## Pseudomonas aeruginosa PA14 infection versus E. coli OP50 feeding in wild-type Caenorhabditis elegans

Wild-type (N2) adult Caenorhabditis elegans were exposed to Pseudomonas aeruginosa PA14, which colonizes and damages the worm intestine, or kept on the standard non-pathogenic food E. coli OP50. Whole worms were then compared by label-free proteomics. The worm's defence relies largely on the intestine, which secretes lectins, proteases and detoxification enzymes when infected.

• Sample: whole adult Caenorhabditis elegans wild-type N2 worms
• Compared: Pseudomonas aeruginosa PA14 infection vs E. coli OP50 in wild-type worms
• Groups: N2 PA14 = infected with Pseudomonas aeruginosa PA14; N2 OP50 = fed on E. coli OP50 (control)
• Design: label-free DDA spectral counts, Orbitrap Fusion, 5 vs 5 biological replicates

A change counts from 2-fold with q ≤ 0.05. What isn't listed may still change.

Of 2255 proteins compared, 30 were higher and 23 lower in “N2 PA14” than in “N2 OP50”.

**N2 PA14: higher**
• B30.2/SPRY domain-containing protein (CELE_F45D11.15) [G5EFS5]: 31×, 5/5 agree
• C-type LECtin (clec-63) [O45444]: 16×, 5/5 agree
• GTP-binding protein cgp-1 (cgp-1) [Q18905]: 11×, 5/5 agree
• NADAR domain-containing protein (C08E8.4) [G5EFJ3]: 11×, 5/5 agree
• F49C12.7, isoform a (CELE_F49C12.7) [Q20584]: 9×, 5/5 agree
• Peptidase A1 domain-containing protein (asp-12) [O01531]: 6×, 5/5 agree
• Deoxyribonuclease TATDN1 (crn-2) [G5EG18]: 5.7×, 5/5 agree
• Protein F37C4.5 (CELE_ZK1055.7) [O76449]: 5.5×, 5/5 agree
• glutathione transferase (gst-20) [G5EC71]: 5×, 5/5 agree
• SRAP-1, isoform a (srap-1) [G5ECB4]: 5×, 5/5 agree
• Galectin (lec-6) [Q9N384]: 4.8×, 5/5 agree
• Transthyretin-like protein 16 (ttr-16) [P55955]: 3.9×, 5/5 agree
• Up-regulated in Daf-2 domain-containing protein (pud-1.2) [G5EET8]: 3.8×, 5/5 agree
• Putative cystathionine gamma-lyase 2 (cth-2) [P55216]: 3.7×, 5/5 agree
• C01B10.6, isoform a (C01B10.6) [H2KYC9]: 3×, 5/5 agree
• Spectrin alpha chain (spc-1) [G4S034]: 3×, 5/5 agree
• Ulp1 protease family, C-terminal catalytic domain containing protein (CELE_Y94H6A.10) [Q75MI6]: 3×, 5/5 agree
• Aspartic protease 1 (asp-1) [G5EEI4]: 2.9×, 5/5 agree
• Skp1-related protein (skr-3) [G5EE67]: 2.6×, 5/5 agree
• Probable glutathione S-transferase 5 (gst-5) [Q09596]: 2.5×, 5/5 agree
• Aspartic protease 6 (asp-6) [O01530]: 2.4×, 5/5 agree
• F49E2.5, isoform a (CELE_F49E2.5) [Q20626]: 2.3×, 5/5 agree
• Up-regulated in Daf-2 domain-containing protein (pud-2.1) [G5EBF3]: 2.1×, 5/5 agree

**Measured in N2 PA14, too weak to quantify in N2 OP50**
• glutathione transferase (gst-38) [O45451]: 5/5 replicates
• CUB-like domain-containing protein (dod-24) [Q9XUH3]: 5/5 replicates
• 5C820 (pud-3) [G5EEV5]: 5/5 replicates
• T19D12.4, isoform a (CELE_T19D12.4) [O76836]: 5/5 replicates
• Protein irg-1 (irg-1) [O16327]: 5/5 replicates
• C-type lectin domain-containing protein (clec-65) [O45443]: 5/5 replicates
• FTH domain-containing protein (CELE_F16H6.10) [G5ECG9]: 5/5 replicates

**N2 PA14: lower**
• Probable methylenetetrahydrofolate reductase (NADPH) (mthf-1) [Q17693]: 15×, 5/5 agree
• Gut-specific cysteine proteinase (cpr-1) [P25807]: 14×, 5/5 agree
• C-type LECtin (hrg-11.2) [Q19853]: 13×, 5/5 agree
• ACDH-1, isoform a (acdh-1) [H2KZG6]: 8×, 5/5 agree
• Vitellogenin-1 (vit-1) [P55155]: 7.2×, 5/5 agree
• Methylmalonic aciduria type A homolog, mitochondrial (mmaa-1) [Q22111]: 6.6×, 5/5 agree
• LYSozyme (lys-4) [Q20964]: 6.5×, 5/5 agree
• DeHydrogenases, Short chain (CELE_D1054.8) [Q18946]: 5.5×, 5/5 agree
• C-type LECtin (hrg-11.3) [G5ECR0]: 5.1×, 5/5 agree
• Alcohol dehydrogenase 1 (adh-1) [Q17334]: 4.9×, 5/5 agree
• Cathepsin B-like cysteine proteinase 4 (cpr-4) [P43508]: 4.3×, 5/5 agree
• P-type domain-containing protein (aagr-2) [Q21750]: 3.8×, 5/5 agree
• T20D4.11-like domain-containing protein (CELE_T13F3.6) [O18089]: 3×, 5/5 agree
• Y37A1B.5, isoform a (CELE_Y37A1B.5) [Q9XXF9]: 3×, 5/5 agree
• D-2-hydroxyglutarate dehydrogenase, mitochondrial (dhgd-1) [G5EE46]: 2.7×, 5/5 agree
• Vitellogenin-3 (vit-3) [Q9N4J2]: 2.7×, 5/5 agree
• Cathepsin Z-1 (cpz-1) [G5EGP8]: 2.6×, 5/5 agree
• Probable enoyl-CoA hydratase, mitochondrial (ech-6) [P34559]: 2.4×, 5/5 agree
• Perilipin-1 homolog (plin-1) [A8WHP8]: 2.4×, 5/5 agree
• XPO-1, isoform a (xpo-1) [Q23089]: 2.3×, 5/5 agree
• NPA-1, isoform a (npa-1) [G5EF32]: 2.2×, 5/5 agree
• peptide-methionine (S)-S-oxide reductase (msra-1) [O02089]: 2.1×, 5/5 agree
• F09F7.4, isoform a (CELE_F09F7.4) [Q19278]: 2×, 5/5 agree

Proteins rising with infection include known pathogen-response genes: IRG-1, C-type lectins CLEC-63 and CLEC-65, DOD-24, glutathione transferases and aspartic proteases. Falling proteins include vitellogenins and ACDH-1, MTHF-1 and MMAA-1. Those three are linked to vitamin B12 metabolism, so switching to a different bacterial diet likely contributes alongside infection.